## Dual specificity calcium/calmodulin-dependent 3',5'-cyclic nucleotide phosphodiesterase 1C (Pde1c), Mus musculus

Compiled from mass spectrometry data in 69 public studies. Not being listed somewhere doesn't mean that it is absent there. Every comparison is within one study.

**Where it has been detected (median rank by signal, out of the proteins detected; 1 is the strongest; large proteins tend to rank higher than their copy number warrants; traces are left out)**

• quadriceps muscle  no. 620 of 4000 (1 study)
• round spermatids  no. 790 of 6100 (2 studies, 700 to 880)
• testis  no. 1500 of 5200 (5 studies, 870 to 1900)
• spinal cord neural stem cells  no. 1900 of 5400 (1 study)
• striatum  no. 2400 of 7800 (3 studies, 280 to 3200)
• spinal cord stem cell cultures  no. 2500 of 7700 (1 study)
• cultured hippocampal neurons  no. 2000 of 4400 (1 study)
• cortical neurons  no. 2800 of 8600 (1 study)
• dorsal root ganglion  no. 2900 of 7900 (3 studies, 2600 to 3700)
• peripheral nerve  no. 1800 of 2900 (1 study)
• sciatic nerve  no. 3000 of 6700 (4 studies, 1800 to 4500)
• nucleus pulposus  no. 2400 of 4300 (1 study)
• heart left ventricle  no. 2700 of 5000 (3 studies, 1500 to 2800)
• right atrium  no. 2800 of 5500 (2 studies, 2500 to 3200)
• retina  no. 3300 of 7300 (3 studies, 3100 to 4800)
• cerebellum  no. 3000 of 6000 (7 studies, 1800 to 3300)
• MIN6 cells  no. 3000 of 5600 (2 studies, 1900 to 4100)
• heart  no. 2900 of 4800 (9 studies, middle half 2300 to 3600)
• hippocampus  no. 3600 of 7000 (4 studies, 640 to 5000)
• muscle stem cells  no. 3300 of 5900 (2 studies, 3100 to 3500)
• right ventricle  no. 3100 of 4900 (3 studies, 2900 to 3200)
• kidney  no. 4800 of 11000 (1 study)
• left ventricle  no. 3300 of 4800 (3 studies, 3100 to 3400)
• brain  no. 4200 of 7500 (9 studies, middle half 3600 to 4700)
• stomach  no. 5000 of 7700 (1 study)
• mast cells  no. 4600 of 6600 (1 study)
• primary neurons  no. 6200 of 9200 (1 study)

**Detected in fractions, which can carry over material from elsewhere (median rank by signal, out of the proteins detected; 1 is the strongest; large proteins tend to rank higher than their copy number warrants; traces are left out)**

• striatum, synaptosomes  no. 340 of 7800 (1 study)

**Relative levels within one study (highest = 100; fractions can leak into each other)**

• cerebellum 100, cerebral cortex 18
• dorsal root ganglion 100, sciatic nerve 93, dorsal spinal cord 69
• cerebellum 100, olfactory bulb 52, striatum 36, tectum 33, down to hippocampus 21

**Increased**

• L3-5 dorsal root ganglia of 12-week-old male mice | spared nerve injury vs sham, 7 days after surgery | 1.5-fold (n=6)
• L3-5 dorsal root ganglia of 12-week-old male mice | spared nerve injury vs sham, 10 days after surgery | 1.5-fold (n=6)
• sciatic nerve of 4-week-old female mice | spared nerve injury vs sham surgery, 14 days after | 2.9-fold (n=5)
• sciatic nerve of 4-week-old male mice | spared nerve injury vs sham surgery, 7 days after | 2.2-fold (n=6)
• sciatic nerve of 4-week-old male mice | spared nerve injury vs sham surgery, 14 days after | 2.6-fold (n=6)
• sorted male germ cells from mouse testis | early pachytene vs zygotene spermatocytes | 11-fold (n=3)

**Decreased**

• cultured dorsal root ganglion explants of adult wild-type mice | oxaliplatin (50 uM, 48 h) vs vehicle | 1.7-fold (n=4)
• heart tissue of mice | heterozygous Chchd10 mutant knock-in vs wild type | 1.3-fold (n=4)
• NP-40 soluble fraction of left ventricles of 14-17 week old mice | Rbm20 P635L knock-in vs wild type | 1.5-fold (n=6)
• NP-40 soluble fraction of left ventricles of 14-17 week old mice | Rbm20 R636Q knock-in vs wild type | 1.7-fold (n=6)
• left ventricle of male C57BL/6J mice | old (20 months) vs young (3 months) | 1.6-fold (n=5)
• left ventricle of adult mice | high-fat diet and L-NAME vs standard chow diet | 1.6-fold (n=5)
• left ventricle of adult mice | high-fat diet, L-NAME and chronic hypoxia vs standard chow diet | 1.7-fold (n=5)
• right ventricle of male C57BL/6J mice | old (20 months) vs young (3 months) | 1.9-fold (n=5)
• right ventricle of adult mice | high-fat diet, L-NAME and chronic hypoxia vs standard chow diet | 1.6-fold (n=4)
• testis of 11-month-old male mice | human aromatase overexpression (AROM+) vs wild type | 1.7-fold (n=3)
• testes of adult mice | Mov10l1 conditional knockout vs littermate control | 1.8-fold (n=5)
• testis of six-week-old male C57 mice | NHWD870 (4 mg/kg, 3 weeks) vs untreated | 1.5-fold (n=3)
• ventricular septum of male C57BL/6J mice | old (20 months) vs young (3 months) | 2-fold (n=5)

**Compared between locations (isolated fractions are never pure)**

• Mus musculus | cerebellum vs frontal cortex | 3.8-fold higher (n=8)
• Mus musculus | cTECs vs mTECs | 1.6-fold lower (n=3)
• Mus musculus | liver vs brain | 1.3-fold higher (n=2)